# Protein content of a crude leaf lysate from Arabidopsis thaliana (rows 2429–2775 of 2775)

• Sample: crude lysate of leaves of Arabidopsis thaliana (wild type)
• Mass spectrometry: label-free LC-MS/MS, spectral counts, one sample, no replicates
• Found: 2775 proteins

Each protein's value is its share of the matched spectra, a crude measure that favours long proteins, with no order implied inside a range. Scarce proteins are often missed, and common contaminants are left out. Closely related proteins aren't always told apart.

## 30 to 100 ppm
ACCT1 (Acetyl-CoA acetyltransferase 1) [Q9FIK7]; AGD8 (Probable ADP-ribosylation factor GTPase-activating protein AGD8) [Q8H100]; AHL (3',5'-bisphosphate nucleotidase AHL) [Q38945]; APX6 (Putative L-ascorbate peroxidase 6) [Q8GY91]; At1g14450 (NADH dehydrogenase [ubiquinone] 1 beta subcomplex subunit 3-B) [Q9M9R9]; AT1G17210.1 (IAP-like protein 1, ARABIDOPSIS IAP-LIKE PROTEIN); At1g23100 (Protein groES) [AT1G23100]; At1g24050 (At1g24050/T23E23_11) [AT1G24050]; At1g28680 (COUMARIN SYNTHASE) [AT1G28680]; At1g51560 (CREG-like beta-barrel domain-containing protein) [AT1G51560]; At1g53430 (Probable LRR receptor-like serine/threonine-protein kinase At1g53430) [C0LGG8]; At1g69340 ((thale cress) hypothetical protein) [AT1G69340]; At2g22400 (Uncharacterized protein At2g22400) [AT2G22400].
At2g31060 (EMBRYO DEFECTIVE 2785) [AT2G31060]; At2g31240 (Putative kinesin light chain) [AT2G31240]; At2g34460 (Uncharacterized protein At2g34460, chloroplastic) [Q8H124]; AT3G09980.1 (ACETYLATED INTERACTING PROTEIN 1); AT3G12915.1 (Ribosomal protein S5/Elongation factor G/III/V family protein); At3g14220 (GDSL esterase/lipase At3g14220) [Q9LJP2]; At3g15260 (Probable protein phosphatase 2C 39) [Q9LDA7]; At3g15290 ((thale cress) hypothetical protein) [AT3G15290]; At3g50520 (Phosphoglycerate mutase-like protein 4) [Q9SCS3]; At3g52155 (Uncharacterized protein At3g52155, chloroplastic) [Q94BY1]; At4g02405 (S-adenosyl-L-methionine-dependent methyltransferases superfamily protein) [AT4G02405]; AT4G10030.1 (Alpha/beta hydrolase domain 11); AT4G10060.2 (GlcCer-degrading enzyme (glucosylceramidase) 3).
At4g17260 (L-lactate dehydrogenase) [AT4G17260]; At5g02940 (Putative ion channel POLLUX-like 1) [Q8VZM7]; AT5G16260.1 (EARLY FLOWERING 9); At5g16590 (Probable inactive receptor kinase At5g16590) [Q9FMD7]; At5g18400 (Anamorsin homolog) [Q8L7Z3]; At5g27410 (Branched-chain-amino-acid aminotransferase-like protein 2) [Q9ASR4]; At5g36230 (ARM repeat superfamily protein) [AT5G36230]; At5g48440 (FAD-dependent oxidoreductase domain-containing protein 1) [AT5G48440]; At5g57700 (Sialidase domain-containing protein) [AT5G57700]; At5g61510 (Probable quinone oxidoreductase) [AT5G61510]; At5g62840 (Phosphoglycerate mutase family protein) [AT5G62840]; At5g64430 (At5g64430) [AT5G64430]; At5g66470 (GTPase ERA-like, chloroplastic) [Q8VZ74].
BRN1 (RNA-binding protein BRN1) [Q8LFS6]; CCT6B (T-complex protein 1 subunit zeta 2) [Q8L7N0]; CPSF73-I (Cleavage and polyadenylation specificity factor subunit 3-I) [Q9C952]; CYP73A5 (Trans-cinnamate 4-monooxygenase) [P92994]; EFTS (Elongation factor Ts, mitochondrial) [Q5XF75]; EIF4B2 (Eukaryotic translation initiation factor 4B2) [Q9SAD7]; ERD15 (Protein EARLY RESPONSIVE TO DEHYDRATION 15) [Q39096]; FATA2 (Oleoyl-acyl carrier protein thioesterase 2, chloroplastic) [Q9SV64]; FIB1 (rRNA 2'-O-methyltransferase fibrillarin 1) [Q9FEF8]; HDA14 (Histone deacetylase 14, chloroplastic) [Q941D6]; HMT-2 (Homocysteine S-methyltransferase 2) [Q9M1W4]; HST (Shikimate O-hydroxycinnamoyltransferase) [Q9FI78]; HXK2 (Hexokinase-2) [P93834].
HY2 (Phytochromobilin:ferredoxin oxidoreductase, chloroplastic) [Q9SR43]; IPS2 (Inositol-3-phosphate synthase isozyme 2) [Q38862]; KTI5 (Kunitz trypsin inhibitor 5) [Q9LMU2]; LAP3 (Leucine aminopeptidase 3, chloroplastic) [Q8RX72]; MES17 (Methylesterase 17) [Q9SG92]; MES18 (Methylesterase 18) [Q9LVL9]; MOS11 (Protein MODIFIER OF SNC1 11) [Q9LZ08]; MSBP2 (Membrane steroid-binding protein 2) [Q9M2Z4]; MSSP1 (Monosaccharide-sensing protein 1) [Q96290]; MT-CYB (Cytochrome b) [P42792]; NTF2 (Nuclear transport factor 2) [Q9FME2]; OEP163 (Outer envelope pore protein 16-3, chloroplastic/mitochondrial) [O48528]; ORRM6 (Organelle RRM domain-containing protein 6, chloroplastic) [Q9FX45].
PAI2 (N-(5'-phosphoribosyl)anthranilate isomerase 2, chloroplastic) [Q42527]; PDE338 (Protein PIGMENT DEFECTIVE 338, chloroplastic) [Q9M9H4]; PDF2.2 (Defensin-like protein 2) [Q39182]; PDIL2-3 (Protein disulfide-isomerase 2-3) [O48773]; PER17 (Peroxidase 17) [Q9SJZ2]; PER42 (Peroxidase 42) [Q9SB81]; PFD5 (Prefoldin subunit 5) [P57742]; PIP1-5 (Probable aquaporin PIP1-5) [Q8LAA6]; PIP2-2 (Aquaporin PIP2-2) [P43287]; PMAT1 (Phenolic glucoside malonyltransferase 1) [Q940Z5]; PPC4-2 (Probable protein phosphatase 2C 21) [O81716]; PRP19B (Pre-mRNA-processing factor 19 homolog 2) [O22785]; PSB27-2 (Photosystem II D1 precursor processing protein PSB27-H2, chloroplastic) [Q9ZVZ9].
PYRR (Riboflavin biosynthesis protein PYRR, chloroplastic) [Q9STY4]; QCR9 (Cytochrome b-c1 complex subunit 9, mitochondrial) [Q9LXJ2]; RAD52-2 (DNA repair RAD52-like protein 2, chloroplastic) [Q9FIJ4]; RGLG4 (E3 ubiquitin-protein ligase RGLG4) [Q9SAL0]; RPL19B (Large ribosomal subunit protein eL19z) [Q9LUQ6]; RPL27B (Large ribosomal subunit protein eL27y) [Q8LCL3]; RPL35 (Large ribosomal subunit protein bL35c) [Q8VZ55]; RPN13 (26S proteasome regulatory subunit RPN13) [O48726]; SAE2 (SUMO-activating enzyme subunit 2) [Q9SJT1]; SCPL35 (Serine carboxypeptidase-like 35) [Q9LEY1]; SCPL48 (Serine carboxypeptidase-like 48) [Q56WF8]; SPMS (Spermine synthase) [Q94BN2]; SR (Serine racemase) [Q2PGG3].
STY8 (Serine/threonine-protein kinase STY8) [O22558]; THIM (Hydroxyethylthiazole kinase) [Q9LIQ4]; TRPA1 (Tryptophan synthase alpha chain) [O22765]; U2A' (U2 small nuclear ribonucleoprotein A') [P43333]; UGD4 (UDP-glucose 6-dehydrogenase 4) [Q9FM01]; UGT71C5 (UDP-glycosyltransferase 71C5) [Q9FE68]; UGT76C5 (UDP-glycosyltransferase 76C5) [Q9FI97]; URH1 (Uridine nucleosidase 1) [Q9SJM7]; WDL4 (Protein WVD2-like 4) [Q9SJ62]; XTH4 (Xyloglucan endotransglucosylase/hydrolase protein 4) [Q39099].

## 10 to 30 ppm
3AT1 (Coumaroyl-CoA:anthocyanidin 3-O-glucoside-6''-O-coumaroyltransferase 1) [Q9ZWB4]; ACT11 (Actin-11) [P53496]; ACX1.2 (Putative peroxisomal acyl-coenzyme A oxidase 1.2) [Q9ZQP2]; AHA11 (ATPase 11, plasma membrane-type) [Q9LV11]; AHA2 (ATPase 2, plasma membrane-type) [P19456]; AIG2LC (AIG2-like protein C) [A2RVS4]; AKR4C11 (Aldo-keto reductase family 4 member C11) [Q9M338]; ALDH2B7 (Aldehyde dehydrogenase family 2 member B7, mitochondrial) [Q8S528]; ALDH3F1 (Aldehyde dehydrogenase family 3 member F1) [Q70E96]; ANN2 (Annexin D2) [Q9XEE2]; AP1M2 (AP-1 complex subunit mu-2) [O22715]; AP4M (AP-4 complex subunit mu) [Q9SB50]; APF2 (Aspartyl protease family protein 2) [Q9LNJ3]; ARP2 (Large ribosomal subunit protein uL3y) [P22738]; ARP7 (Actin-related protein 7) [Q8L4Y5]; ASN3 (Asparagine synthetase [glutamine-hydrolyzing] 3) [Q9LFU1]; ASP4 (Aspartate aminotransferase, cytoplasmic isozyme 2) [P46646]; At1g02335 (Germin-like protein subfamily 2 member 2) [Q9FZ27].
At1g04350 (1-aminocyclopropane-1-carboxylate oxidase homolog 6) [P93824]; At1g05910 (ATPase family AAA domain-containing protein At1g05910) [F4IAE9]; At1g08370 (mRNA-decapping enzyme-like protein) [Q9SJF3]; At1g13690 ((thale cress) hypothetical protein) [AT1G13690]; At1g15790 (F7H2.13 protein) [AT1G15790]; At1g21630 (Arabidopsis thaliana EH domain containing protein 2) [AT1G21630]; At1g23440 ((thale cress) hypothetical protein) [AT1G23440]; At1g29470 (Probable methyltransferase PMT24) [Q6NPR7]; At1g29840 (Alpha/beta-Hydrolases superfamily protein) [AT1G29840]; At1g33600 (Leucine-rich repeat (LRR) family protein) [AT1G33600]; At1g42480 (TLR4 regulator/MIR-interacting MSAP protein) [AT1G42480]; At1g43690 (Uncharacterized protein At1g43690) [AT1G43690]; At1g44835 (YbaK/aminoacyl-tRNA synthetase-associated domain-containing protein) [AT1G44835]; At1g49140 (NADH dehydrogenase [ubiquinone] 1 beta subcomplex subunit 10-A) [Q9M9B4]; At1g59960 (NADP-dependent oxidoreductase domain-containing protein) [AT1G59960]; At1g63290 (Ribulose-phosphate 3-epimerase) [AT1G63290]; At1g65010 (Putative WEB family protein At1g65010, chloroplastic) [F4I8B9]; At1g66250 (Glucan endo-1,3-beta-glucosidase 2) [Q9C7U5].
At1g68300 ((thale cress) hypothetical protein) [AT1G68300]; At1g72640 (At1g72640) [AT1G72640]; At1g73230 (Nascent polypeptide-associated complex subunit beta) [Q9CAT7]; At1g75210 (Cytosolic IMP-GMP specific 5-nucleotidase, putative) [AT1G75210]; At1g76010 (Uncharacterized protein At1g76010) [AT1G76010]; At1g76460 (AT1G76460 protein) [AT1G76460]; At1g79260 (Peroxynitrite isomerase Rv2717c) [O64527]; At1g79990 (Coatomer subunit beta'-1) [Q9CAA0]; At1g80500 (Trafficking protein particle complex subunit 2) [AT1G80500]; At2g02400 (NAD(P)-binding Rossmann-fold superfamily protein) [AT2G02400]; At2g13440 (Glucose-inhibited division family A protein) [AT2G13440]; At2g17695 (UPF0548 protein At2g17695) [Q8GXB1]; At2g21960 (Expressed protein) [AT2G21960]; At2g28790 (Pathogenesis-related thaumatin superfamily protein) [AT2G28790]; At2g37240 (Thioredoxin-like protein AAED1, chloroplastic) [Q9ZUU2]; At3g01590 (glucose-6-phosphate 1-epimerase) [AT3G01590]; At3g02200 (Eukaryotic translation initiation factor 3 subunit M) [AT3G02200]; At3g08960 (ARM repeat superfamily protein) [AT3G08960].
At3g09350 (Fes1A) [AT3G09350]; At3g14920 (Peptide N-acetyl-beta-D-glucosaminyl asparaginase amidase A N-terminal domain-containing protein) [AT3G14920]; At3g15090 (AT3g15090/K15M2_24) [AT3G15090]; At3g21140 (Pyridoxamine 5'-phosphate oxidase family protein) [AT3G21140]; At3g45190 (SIT4 phosphatase-associated family protein) [AT3G45190]; At3g45740 (Hydrolase family protein / HAD-superfamily protein) [AT3G45740]; At3g46100 (Histidine--tRNA ligase, chloroplastic/mitochondrial) [O82413]; At3g46630 (Uncharacterized protein) [AT3G46630]; At3g52390 (At3g52390) [AT3G52390]; At3g52570 (AT3g52570/F22O6_50) [AT3G52570]; At3g53970 (Probable proteasome inhibitor) [Q9M330]; At3g53980 ((thale cress) hypothetical protein) [AT3G53980]; AT3G55200.1 (spliceosome-associated protein 130 a, Arabidopsis thaliana spliceosome-associated protein 130 a); At3g55240 (Uncharacterized protein At3g55240) [AT3G55240]; At3g59780 (Rhodanese/Cell cycle control phosphatase superfamily protein) [AT3G59780]; At3g60510 (3-hydroxyisobutyryl-CoA hydrolase-like protein 1, mitochondrial) [Q5XF59]; At3g61870 (Plant/protein) [AT3G61870]; At4g02370 (AT4g02370 protein) [AT4G02370].
At4g03150 (Uncharacterized protein) [AT4G03150]; At4g05150 (Uncharacterized protein AT4g05150) [AT4G05150]; At4g10100 (Molybdopterin synthase sulfur carrier subunit) [Q9S7A3]; At4g13720 (Inosine triphosphate pyrophosphatase) [Q8L968]; At4g14100 (Uncharacterized protein At4g14100) [Q67YC9]; At4g20840 (Berberine bridge enzyme-like 21) [Q9SVG3]; AT4G22010.1 (SKU5 similar 4); At4g24780 (Probable pectate lyase 18) [Q9C5M8]; At4g26620 (Sucrase-like protein) [AT4G26620]; At4g29700 (Uncharacterized protein) [AT4G29700]; At4g39280 (Phenylalanine--tRNA ligase alpha subunit, cytoplasmic) [Q9T034]; At5g01750 (Protein LURP-one-related 15) [Q9LZX1]; AT5G03880.1; At5g04710 (M18 aspartyl aminopeptidase2) [AT5G04710]; At5g07360 (Amidase family protein) [AT5G07360]; At5g13360 (Auxin-responsive GH3 family protein) [AT5G13360]; At5g14540 (AT5G14540 protein) [AT5G14540]; At5g14790 (TOG domain-containing protein) [AT5G14790].
At5g16010 (3-oxo-5-alpha-steroid 4-dehydrogenase family protein) [AT5G16010]; At5g16810 (Protein kinase domain-containing protein) [AT5G16810]; At5g16940 (Carbon-sulfur lyase) [AT5G16940]; At5g19680 (Protein phosphatase 1 regulatory inhibitor subunit PPP1R7 homolog) [Q84WJ9]; At5g20160 (H/ACA ribonucleoprotein complex subunit 2) [AT5G20160]; At5g24260 (At5g24260) [AT5G24260]; At5g27390 (PsbP C-terminal domain-containing protein) [AT5G27390]; At5g27450 (Mevalonate kinase) [P46086]; At5g34940 (Heparanase-like protein 3) [Q9FZP1]; At5g37340 (Uncharacterized protein At5g37340) [AT5G37340]; AT5G37360.1; At5g38980 (At5g38980) [AT5G38980]; At5g42250 (Alcohol dehydrogenase-like 7) [Q9FH04]; At5g44730 ((thale cress) hypothetical protein) [AT5G44730]; AT5G46870.2; At5g48840 (Pantoate--beta-alanine ligase) [Q9FKB3]; At5g52580 (TBC1 domain family member 15) [AT5G52580]; At5g60460 (Protein transport protein Sec61 subunit beta) [AT5G60460].
At5g62140 (Uncharacterized protein At5g62140) [AT5G62140]; AT5G63060.1 (chloroplast-localized Sec14- like protein); At5g64270 (Nuclear protein-like) [AT5G64270]; At5g67290 (Uncharacterized protein At5g67290) [AT5G67290]; BAG7 (BAG family molecular chaperone regulator 7) [Q9LVA0]; BGAL1 (Beta-galactosidase 1) [Q9SCW1]; BGLU16 (Beta-glucosidase 16) [Q9M1D0]; CAND1 (Cullin-associated NEDD8-dissociated protein 1) [Q8L5Y6]; CCR4-1 (Carbon catabolite repressor protein 4 homolog 1) [Q8W0Z9]; CIA1 (Protein CIA1) [O80990]; CIB22 (NADH dehydrogenase [ubiquinone] 1 beta subcomplex subunit 9) [Q945M1]; CJD1 (Protein CHLOROPLAST J-LIKE DOMAIN 1, chloroplastic) [Q93WG3]; CLPD (Chaperone protein ClpD, chloroplastic) [P42762]; CLPX1 (CLP protease regulatory subunit CLPX1, mitochondrial) [Q9FK07]; CM1 (Chorismate mutase 1, chloroplastic) [P42738]; CM2 (Chorismate mutase 2) [Q9S7H4]; CML10 (Calmodulin-like protein 10) [P30187]; COG0212 (5-formyltetrahydrofolate cyclo-ligase-like protein COG0212) [Q9SRE0].
COG1 (Conserved oligomeric Golgi complex subunit 1) [Q9FFF3]; COG7 (Conserved oligomeric Golgi complex subunit 7) [Q9FGN0]; CRY2 (Cryptochrome-2) [Q96524]; CXE5 (Probable carboxylesterase 5) [Q9FX94]; CXE8 (Probable carboxylesterase 8) [O64640]; CYP18-2 (Peptidyl-prolyl cis-trans isomerase CYP18-2) [Q9SIH1]; CYP97C1 (Carotene epsilon-monooxygenase, chloroplastic) [Q6TBX7]; DABB1 (Stress-response A/B barrel domain-containing protein DABB1) [Q9SYD8]; DEK3 (DEK domain-containing chromatin-associated protein 3) [Q9SUA1]; DELTA-OAT (Ornithine aminotransferase, mitochondrial) [Q9FNK4]; DHAPRD (Glycerol-3-phosphate dehydrogenase [NAD(+)] 1, chloroplastic) [Q9SCX9]; DRT101 (Phosphoacetylglucosamine mutase) [P57750]; DUT (Deoxyuridine 5'-triphosphate nucleotidohydrolase) [Q9STG6]; EIF4G (Eukaryotic translation initiation factor 4G) [Q76E23]; EMB1796 (Pentatricopeptide repeat-containing protein At3g49240, mitochondrial) [Q9M3A8]; ENODL9 (Early nodulin-like protein 9) [Q9LJU1]; ERDJ3B (DnaJ protein ERDJ3B) [Q9LZK5]; FDC2 (Ferredoxin C 2, chloroplastic) [Q9C7Y4].
FHY (Bifunctional riboflavin kinase/FMN phosphatase) [Q84MD8]; FLA16 (Fasciclin-like arabinogalactan protein 16) [Q8RWC5]; FOLB2 (Dihydroneopterin aldolase 2) [Q9FM54]; GAD4 (Glutamate decarboxylase 4) [Q9ZPS3]; GALAK (Galacturonokinase) [Q8VYG2]; GAMMA-ADR (AP-1 complex subunit gamma-1) [Q84K16]; GAMMACA1 (Gamma carbonic anhydrase 1, mitochondrial) [Q9FWR5]; GET3A (ATPase GET3A) [Q949M9]; GLTP1 (Glycolipid transfer protein 1) [O22797]; GPP1 ((DL)-glycerol-3-phosphatase 1, mitochondrial) [F4JTE7]; GRF11 (14-3-3-like protein GF14 omicron) [Q9S9Z8]; GRIP (Protein GRIP) [Q8S2T0]; GYRA (DNA gyrase subunit A, chloroplastic/mitochondrial) [Q9CAF6]; HEN2 (DExH-box ATP-dependent RNA helicase DExH10) [Q9ZVW2]; HLB1 (Protein HLB1) [Q9FHY8]; HSP70-2 (Heat shock 70 kDa protein 2) [P22954]; I-2 (Protein phosphatase inhibitor 2) [Q9LTK0]; IBR3 (Probable acyl-CoA dehydrogenase IBR3) [Q8RWZ3].
IGMT4 (Indole glucosinolate O-methyltransferase 4) [Q9LPU8]; JOX2 (Jasmonate-induced oxygenase 2) [Q9FFF6]; KAS (3-oxoacyl-[acyl-carrier-protein] synthase, mitochondrial) [Q8L3X9]; KEA2 (K(+) efflux antiporter 2, chloroplastic) [O65272]; KIN14B (Kinesin-like protein KIN-14B) [Q9FKP4]; KING1 (SNF1-related protein kinase regulatory subunit gamma-1) [Q8LBB2]; LACS6 (Long chain acyl-CoA synthetase 6, peroxisomal) [Q8LPS1]; LACS9 (Long chain acyl-CoA synthetase 9, chloroplastic) [Q9CAP8]; LHCB4.3 (Chlorophyll a-b binding protein CP29.3, chloroplastic) [Q9S7W1]; LSM5 (Sm-like protein LSM5) [Q9FKB0]; LTPG6 (Non-specific lipid transfer protein GPI-anchored 6) [F4I082]; MAP1B (Methionine aminopeptidase 1B, chloroplastic) [Q9FV52]; MFDX2 (Adrenodoxin-like protein 2, mitochondrial) [Q8S904]; MFP1 (MAR-binding filament-like protein 1) [Q9LW85]; Mge2 (GrpE protein homolog 2, mitochondrial) [Q8LB47]; MOCS3 (Adenylyltransferase and sulfurtransferase MOCS3) [Q9ZNW0]; MORF8 (Multiple organellar RNA editing factor 8, chloroplastic/mitochondrial) [Q9LKA5]; MRL1 (Pentatricopeptide repeat-containing protein MRL1, chloroplastic) [Q0WLC6].
MS3 (5-methyltetrahydropteroyltriglutamate--homocysteine methyltransferase 3, chloroplastic) [Q0WNZ5]; ndhK (NAD(P)H-quinone oxidoreductase subunit K, chloroplastic) [P56756]; NFYC9 (Nuclear transcription factor Y subunit C-9) [Q8L4B2]; NRPB9B (DNA-directed RNA polymerases II, IV and V subunit 9B) [Q8L5V0]; NUDT2 (Nudix hydrolase 2) [Q94B74]; PAE5 (Pectin acetylesterase 5) [Q9SR22]; PAF2 (Proteasome subunit alpha type-1-B) [O23712]; PEX14 (Peroxisomal membrane protein PEX14) [Q9FXT6]; PGLP2 (Phosphoglycolate phosphatase 2) [Q8GWU0]; PH1 (Pleckstrin homology domain-containing protein 1) [Q9ST43]; PHYB (Phytochrome B) [P14713]; PLDGAMMA1 (Phospholipase D gamma 1) [Q9T053]; PMAT2 (Phenolic glucoside malonyltransferase 2) [Q9LRQ8]; PPC3 (Phosphoenolpyruvate carboxylase 3) [Q84VW9]; PPX2 (Serine/threonine-protein phosphatase PP-X isozyme 2) [P48528]; PRMT10 (Protein arginine N-methyltransferase PRMT10) [Q9MAT5]; PRP8A (Pre-mRNA-processing-splicing factor 8A) [Q9SSD2]; PTST (Protein PTST homolog 3, chloroplastic) [F4KFB3].
PUX1 (Plant UBX domain-containing protein 1) [Q9LK22]; PUX11 (Plant UBX domain-containing protein 11) [Q9ZW74]; QCR6-1 (Cytochrome b-c1 complex subunit 6-1, mitochondrial) [Q0WWE3]; RABE1C (Ras-related protein RABE1c) [P28186]; RANGAP1 (RAN GTPase-activating protein 1) [Q9LE82]; RBL15 (Rhomboid-like protein 15) [Q8LB17]; RD19C (Probable cysteine protease RD19C) [Q9SUL1]; RGTB1 (Geranylgeranyl transferase type-2 subunit beta 1) [Q84J75]; RH37 (DEAD-box ATP-dependent RNA helicase 37) [Q84W89]; RHD3 (Protein ROOT HAIR DEFECTIVE 3) [P93042]; RHON1 (Rho-N domain-containing protein 1, chloroplastic) [Q94K75]; RPL13D (Large ribosomal subunit protein eL13x) [Q9FF90]; RPL7D (Large ribosomal subunit protein uL30w) [Q9LHP1]; RPN1B (26S proteasome non-ATPase regulatory subunit 2 homolog B) [Q6XJG8]; RPN2B (26S proteasome non-ATPase regulatory subunit 1 homolog B) [Q9MAT0]; rpoA (DNA-directed RNA polymerase subunit alpha) [P56762]; RPP8 (Disease resistance protein RPP8) [Q8W4J9]; RPT2 (Root phototropism protein 2) [Q682S0].
RTNLB3 (Reticulon-like protein B3) [Q9SH59]; SCPL10 (Serine carboxypeptidase-like 10) [O64810]; SCPL11 (Serine carboxypeptidase-like 11) [Q2V465]; SCPL46 (Serine carboxypeptidase-like 46) [Q8VY01]; SEC24C (Protein transport protein SEC24 C) [Q9M081]; SIS8 (Probable serine/threonine-protein kinase SIS8) [Q9C9U5]; SRK2G (Serine/threonine-protein kinase SRK2G) [P43292]; SWO1 (Protein SWOLLEN 1) [F4JP43]; SYP132 (Syntaxin-132) [Q8VZU2]; TBL26 (Protein trichome birefringence-like 26) [O04621]; TFCB (Tubulin-folding cofactor B) [Q67Z52]; THY-1 (Bifunctional dihydrofolate reductase-thymidylate synthase 1) [Q05762]; TIC214 (Protein TIC 214) [P56785]; TIC56 (Protein TIC 56, chloroplastic) [Q7Y1W1]; TIM10 (Mitochondrial import inner membrane translocase subunit TIM10) [Q9ZW33]; TIP41L (TIP41-like protein) [Q8VXY4]; TPR2 (Topless-related protein 2) [Q9LRZ0]; TPR4 (Topless-related protein 4) [Q27GK7].
TRX4 (Thioredoxin H4) [Q39239]; TSN1 (Ribonuclease TUDOR 1) [Q8VZG7]; UCR1-2 (Cytochrome b-c1 complex subunit Rieske-2, mitochondrial) [Q9LYR2]; UGE2 (UDP-glucose 4-epimerase 2) [Q9T0A7]; UGT73B1 (UDP-glycosyltransferase 73B1) [Q8VZE9]; UGT92A1 (UDP-glycosyltransferase 92A1) [Q9LXV0]; UPF1 (Regulator of nonsense transcripts 1 homolog) [Q9FJR0]; VHA-a2 (V-type proton ATPase subunit a2) [Q9SJT7]; VPS45 (Vacuolar protein sorting-associated protein 45 homolog) [O49048]; XTH32 (Probable xyloglucan endotransglucosylase/hydrolase protein 32) [Q9SJL9]; XTH8 (Probable xyloglucan endotransglucosylase/hydrolase protein 8) [Q8L9A9]; ZFWD2 (Zinc finger CCCH domain-containing protein 63) [Q9FNZ1].